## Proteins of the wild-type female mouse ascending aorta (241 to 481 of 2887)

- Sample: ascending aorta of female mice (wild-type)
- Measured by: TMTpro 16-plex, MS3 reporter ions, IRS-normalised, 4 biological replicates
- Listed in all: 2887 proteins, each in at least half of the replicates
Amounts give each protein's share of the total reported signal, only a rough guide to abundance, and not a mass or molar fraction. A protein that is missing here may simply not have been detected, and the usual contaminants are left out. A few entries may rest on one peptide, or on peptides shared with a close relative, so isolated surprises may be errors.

- Rtn4 Reticulon-4	0.061%
- Atp5pb ATP synthase peripheral stalk subunit b, mitochondrial	0.061%
- Nid2 Nidogen-2	0.061%
- Hspa2 Heat shock-related 70 kDa protein 2	0.061%
- Dag1 Dystroglycan 1	0.06%
- Hspb1 Heat shock protein beta-1	0.06%
- Pdia4 Protein disulfide-isomerase A4	0.06%
- Serpinb6 Serpin B6	0.06%
- Ldha L-lactate dehydrogenase A chain	0.059%
- Atp5po ATP synthase peripheral stalk subunit OSCP, mitochondrial	0.059%
- Niban1 Protein Niban 1	0.059%
- Igfbp7 Insulin-like growth factor-binding protein 7	0.059%
- Kank2 KN motif and ankyrin repeat domain-containing protein 2	0.059%
- Cnn3 Calponin-3	0.058%
- Entpd1 Ectonucleoside triphosphate diphosphohydrolase 1	0.058%
- Eef1g Elongation factor 1-gamma	0.058%
- Eprs1 Bifunctional glutamate/proline--tRNA ligase	0.058%
- Nedd4 E3 ubiquitin-protein ligase NEDD4	0.058%
- Rpl10a Large ribosomal subunit protein uL1	0.058%
- Sntb2 Beta-2-syntrophin	0.057%
- Tpi1 Triosephosphate isomerase	0.057%
- Pdlim3 PDZ and LIM domain protein 3	0.057%
- Rps3a Small ribosomal subunit protein eS1	0.057%
- Tufm Elongation factor Tu, mitochondrial	0.057%
- Ckb Creatine kinase B-type	0.057%
- Actr2 Actin-related protein 2	0.057%
- Cct7 T-complex protein 1 subunit eta	0.057%
- Rps10 Small ribosomal subunit protein eS10	0.056%
- Ndufs1 NADH-ubiquinone oxidoreductase 75 kDa subunit, mitochondrial	0.056%
- Cand1 Cullin-associated NEDD8-dissociated protein 1	0.056%
- Plcb4 1-phosphatidylinositol 4,5-bisphosphate phosphodiesterase	0.056%
- Sdha Succinate dehydrogenase [ubiquinone] flavoprotein subunit, mitochondrial	0.055%
- Dlat Dihydrolipoyllysine-residue acetyltransferase component of pyruvate dehydrogenase complex, mitochondrial	0.055%
- Asph Aspartyl/asparaginyl beta-hydroxylase	0.055%
- Sod1 Superoxide dismutase [Cu-Zn]	0.055%
- Rab10 Ras-related protein Rab-10	0.055%
- Idh3a Isocitrate dehydrogenase [NAD] subunit alpha, mitochondrial	0.055%
- Copa Coatomer subunit alpha	0.054%
- Rpl7 Large ribosomal subunit protein uL30	0.054%
- Ehd4 EH domain-containing protein 4	0.054%
- Canx Calnexin	0.054%
- Pgk1 Phosphoglycerate kinase 1	0.053%
- Rpl4 Large ribosomal subunit protein uL4	0.053%
- Macroh2a1 Core histone macro-H2A.1	0.053%
- Gdi2 Rab GDP dissociation inhibitor beta	0.053%
- Htra1 Serine protease HTRA1	0.053%
- Nid1 Nidogen-1	0.052%
- Cavin3 Caveolae-associated protein 3	0.052%
- Acan Aggrecan core protein	0.052%
- Anpep Aminopeptidase N	0.052%
- Oat Ornithine aminotransferase, mitochondrial	0.051%
- Hspe1 10 kDa heat shock protein, mitochondrial	0.051%
- Esyt2 Extended synaptotagmin-2	0.051%
- Cd9 CD9 antigen	0.051%
- Gpi Glucose-6-phosphate isomerase	0.051%
- Myo1d Unconventional myosin-Id	0.051%
- Filip1l Filamin A-interacting protein 1-like	0.051%
- Hmgb1 High mobility group protein B1	0.051%
- Gpd2 Glycerol-3-phosphate dehydrogenase, mitochondrial	0.051%
- H2az1 Histone H2A.Z	0.051%
- Glg1 Golgi apparatus protein 1	0.05%
- Cct5 T-complex protein 1 subunit epsilon	0.05%
- Anxa4 Annexin A4	0.05%
- Tcp1 T-complex protein 1 subunit alpha	0.05%
- Rps2 Small ribosomal subunit protein uS5	0.049%
- Cct3 T-complex protein 1 subunit gamma	0.049%
- Rpl12 Large ribosomal subunit protein uL11	0.049%
- Tf Serotransferrin	0.049%
- Rap1b Ras-related protein Rap-1b	0.049%
- Rab2a Ras-related protein Rab-2A	0.048%
- Itpr1 Inositol 1,4,5-trisphosphate-gated calcium channel ITPR1	0.048%
- Tinagl1 Tubulointerstitial nephritis antigen-like	0.048%
- Cct2 T-complex protein 1 subunit beta	0.048%
- Tmem43 Transmembrane protein 43	0.048%
- Dtna Dystrobrevin alpha	0.048%
- Rps23 Small ribosomal subunit protein uS12	0.048%
- Thsd4 Thrombospondin type-1 domain-containing protein 4	0.047%
- Dsp Desmoplakin	0.047%
- Kif5b Kinesin-1 heavy chain	0.047%
- Gpx3 Glutathione peroxidase 3	0.047%
- Pfkp ATP-dependent 6-phosphofructokinase, platelet type	0.046%
- Mecp2 Methyl-CpG-binding protein 2	0.046%
- Ckap4 Cytoskeleton-associated protein 4	0.046%
- Acly ATP-citrate synthase	0.046%
- Ganab Neutral alpha-glucosidase AB	0.046%
- Ap2m1 AP-2 complex subunit mu	0.046%
- Sorbs1 Sorbin and SH3 domain-containing protein 1	0.046%
- Hyou1 Hypoxia up-regulated protein 1	0.046%
- Aldh6a1 Methylmalonate-semialdehyde/malonate-semialdehyde dehydrogenase [acylating], mitochondrial	0.046%
- Pdlim5 PDZ and LIM domain protein 5	0.046%
- Capzb F-actin-capping protein subunit beta	0.045%
- Rpn2 Dolichyl-diphosphooligosaccharide--protein glycosyltransferase subunit 2	0.045%
- Rab7a Ras-related protein Rab-7a	0.045%
- Pfkm ATP-dependent 6-phosphofructokinase, muscle type	0.045%
- Pura Transcriptional activator protein Pur-alpha	0.045%
- Cdc42 Cell division control protein 42 homolog	0.045%
- Etfdh Electron transfer flavoprotein-ubiquinone oxidoreductase, mitochondrial	0.045%
- Itgb3 Integrin beta-3	0.044%
- Pygm Glycogen phosphorylase, muscle form	0.044%
- Stip1 Stress-induced-phosphoprotein 1	0.044%
- Atp5pd ATP synthase peripheral stalk subunit d, mitochondrial	0.044%
- Ddost Dolichyl-diphosphooligosaccharide--protein glycosyltransferase 48 kDa subunit	0.044%
- Emilin1 EMILIN-1	0.044%
- Ldhb L-lactate dehydrogenase B chain	0.044%
- Decr1 2,4-dienoyl-CoA reductase [(3E)-enoyl-CoA-producing], mitochondrial	0.044%
- Ap2a1 AP-2 complex subunit alpha-1	0.043%
- Cdh13 Cadherin-13	0.043%
- Arl6ip5 PRA1 family protein 3	0.043%
- Slc25a12 Electrogenic aspartate/glutamate antiporter SLC25A12, mitochondrial	0.043%
- H1-2 Histone H1.2	0.043%
- Phb2 Prohibitin-2	0.043%
- Iars2 Isoleucine--tRNA ligase, mitochondrial	0.043%
- F13a1 Coagulation factor XIII A chain	0.042%
- Cct6a T-complex protein 1 subunit zeta	0.042%
- Lama2 Laminin subunit alpha-2	0.042%
- Serpine2 Glia-derived nexin	0.042%
- Hnrnpk Heterogeneous nuclear ribonucleoprotein K	0.042%
- Eif5a Eukaryotic translation initiation factor 5A-1	0.042%
- Rpl35a Large ribosomal subunit protein eL33	0.042%
- Maob Amine oxidase [flavin-containing] B	0.042%
- Anxa7 Annexin A7	0.041%
- Tubb5 Tubulin beta-5 chain	0.041%
- Idh3b Isocitrate dehydrogenase	0.041%
- Sacm1l Phosphatidylinositol-3-phosphatase SAC1	0.041%
- H1-5 Histone H1.5	0.041%
- Septin7 Septin-7	0.041%
- Rock1 Rho-associated protein kinase 1	0.041%
- Rps9 Small ribosomal subunit protein uS4	0.041%
- Enah Protein enabled homolog	0.041%
- Rpl13a Large ribosomal subunit protein uL13	0.04%
- Rpl23a Large ribosomal subunit protein uL23	0.04%
- Rps19 Small ribosomal subunit protein eS19	0.04%
- Hnrnpm Heterogeneous nuclear ribonucleoprotein M	0.04%
- 2210010C04Rik RIKEN cDNA 2210010C04 gene	0.04%
- C3 Complement C3	0.04%
- Flii Protein flightless-1 homolog	0.04%
- Rps13 Small ribosomal subunit protein uS15	0.04%
- Rps11 Small ribosomal subunit protein uS17	0.039%
- Sod2 Superoxide dismutase [Mn], mitochondrial	0.039%
- Rps16 Small ribosomal subunit protein uS9	0.039%
- Acadm Medium-chain specific acyl-CoA dehydrogenase, mitochondrial	0.039%
- Rps17 Small ribosomal subunit protein eS17	0.039%
- Abi3bp ABI family member 3-binding protein	0.039%
- Ak3 GTP:AMP phosphotransferase AK3, mitochondrial	0.039%
- Pdhb Pyruvate dehydrogenase E1 component subunit beta, mitochondrial	0.039%
- Por NADPH--cytochrome P450 reductase	0.038%
- Copb1 Coatomer subunit beta	0.038%
- Snd1 Staphylococcal nuclease domain-containing protein 1	0.038%
- Ddx1 ATP-dependent RNA helicase DDX1	0.038%
- Fmo3 Flavin-containing monooxygenase 3	0.038%
- Rack1 Small ribosomal subunit protein RACK1	0.038%
- Tns2 Tensin-2	0.038%
- Tes Testin	0.038%
- Clu Clusterin	0.038%
- Dars1 Aspartate--tRNA ligase, cytoplasmic	0.037%
- Lmnb2 Lamin-B2	0.037%
- Akr1b1 Aldo-keto reductase family 1 member B1	0.037%
- Sdhb Succinate dehydrogenase [ubiquinone] iron-sulfur subunit, mitochondrial	0.037%
- Phb1 Prohibitin 1	0.037%
- Hnrnpl Heterogeneous nuclear ribonucleoprotein L	0.037%
- Pgam1 Phosphoglycerate mutase 1	0.037%
- Hnrnpa3 Heterogeneous nuclear ribonucleoprotein A3	0.037%
- Arcn1 Coatomer subunit delta	0.037%
- Rpl18a Large ribosomal subunit protein eL20	0.037%
- Svil Supervillin	0.037%
- Gnai2 Guanine nucleotide-binding protein G(i) subunit alpha-2	0.036%
- Septin2 Septin-2	0.036%
- Hk1 Hexokinase-1	0.036%
- Ppp2r1a Serine/threonine-protein phosphatase 2A 65 kDa regulatory subunit A alpha isoform	0.036%
- Idh1 Isocitrate dehydrogenase [NADP] cytoplasmic	0.036%
- Camk2d Calcium/calmodulin-dependent protein kinase type II subunit delta	0.036%
- Rac1 Ras-related C3 botulinum toxin substrate 1	0.036%
- Lypd8l EP1	0.035%
- Col5a1 Collagen alpha-1(V) chain	0.035%
- Ddx3x ATP-dependent RNA helicase DDX3X	0.035%
- H1-4 Histone H1.4	0.035%
- Lims2 LIM and senescent cell antigen-like-containing domain protein 2	0.035%
- Rab11b Ras-related protein Rab-11B	0.035%
- Uggt1 UDP-glucose:glycoprotein glucosyltransferase 1	0.035%
- Ppp1cb Serine/threonine-protein phosphatase PP1-beta catalytic subunit	0.035%
- Pacsin2 Protein kinase C and casein kinase substrate in neurons protein 2	0.035%
- Serpinc1 Antithrombin-III	0.034%
- Ppp1r12b Protein phosphatase 1 regulatory subunit 12B	0.034%
- Atp1b3 Sodium/potassium-transporting ATPase subunit beta-3	0.034%
- Syne1 Nesprin-1	0.034%
- Cfh Complement factor H	0.034%
- Ivd Isovaleryl-CoA dehydrogenase, mitochondrial	0.034%
- Top2b DNA topoisomerase 2-beta	0.034%
- Psma1 Proteasome subunit alpha type-1	0.034%
- Nckap1 Nck-associated protein 1	0.034%
- Lims1 LIM and senescent cell antigen-like-containing domain protein 1	0.034%
- Rps25 Small ribosomal subunit protein eS25	0.034%
- Cd200 OX-2 membrane glycoprotein	0.034%
- Eci1 Enoyl-CoA delta isomerase 1, mitochondrial	0.034%
- Rpl23 Large ribosomal subunit protein uL14	0.034%
- Sec31a Protein transport protein Sec31A	0.034%
- Hip1 Huntingtin-interacting protein 1	0.034%
- Itih1 Inter-alpha-trypsin inhibitor heavy chain H1	0.034%
- Sfxn3 Sideroflexin-3	0.034%
- Dysf Dysferlin	0.033%
- Arhgdia Rho GDP-dissociation inhibitor 1	0.033%
- Atp2b4 Plasma membrane calcium-transporting ATPase 4	0.033%
- Prkg1 cGMP-dependent protein kinase 1	0.033%
- Rpl6 Large ribosomal subunit protein eL6	0.033%
- Copb2 Coatomer subunit beta'	0.033%
- Psmd2 26S proteasome non-ATPase regulatory subunit 2	0.033%
- Gstm2 Glutathione S-transferase Mu 2	0.033%
- Gstp1 Glutathione S-transferase P 1	0.033%
- Echs1 Enoyl-CoA hydratase, mitochondrial	0.033%
- Dlst Dihydrolipoyllysine-residue succinyltransferase component of 2-oxoglutarate dehydrogenase complex, mitochondrial	0.032%
- Vat1 Synaptic vesicle membrane protein VAT-1 homolog	0.032%
- Rtcb RNA-splicing ligase RtcB homolog	0.032%
- Gpx1 Glutathione peroxidase 1	0.032%
- Rpl31 Large ribosomal subunit protein eL31	0.032%
- Hnrnpul2 Heterogeneous nuclear ribonucleoprotein U-like protein 2	0.032%
- Cap2 Adenylyl cyclase-associated protein 2	0.032%
- Ighm Immunoglobulin heavy constant mu	0.032%
- Arpc1b Actin-related protein 2/3 complex subunit 1B	0.031%
- Ddb1 DNA damage-binding protein 1	0.031%
- Ctsd Cathepsin D	0.031%
- Ldb3 LIM domain-binding protein 3	0.031%
- Sorbs3 Vinexin	0.031%
- Rab14 Ras-related protein Rab-14	0.031%
- Rpl5 Large ribosomal subunit protein uL18	0.031%
- Aifm1 Apoptosis-inducing factor 1, mitochondrial	0.031%
- Dnajb4 DnaJ homolog subfamily B member 4	0.031%
- Adipoq Adiponectin	0.031%
- Suclg2 Succinate--CoA ligase [GDP-forming] subunit beta, mitochondrial	0.031%
- Vtn Vitronectin	0.031%
- Hsd17b10 3-hydroxyacyl-CoA dehydrogenase type-2	0.03%
- Rpl3 Large ribosomal subunit protein uL3	0.03%
- Unc45a Protein unc-45 homolog A	0.03%
- Apoh Beta-2-glycoprotein 1	0.03%
- Anxa3 Annexin A3	0.03%
- Rps24 Small ribosomal subunit protein eS24	0.03%
- Cpa3 Mast cell carboxypeptidase A	0.03%
- Pon3 Serum paraoxonase/lactonase 3	0.03%
- Lox Protein-lysine 6-oxidase	0.03%
- Rps7 Small ribosomal subunit protein eS7	0.03%
- Apmap Adipocyte plasma membrane-associated protein	0.029%
- Ywhah 14-3-3 protein eta	0.029%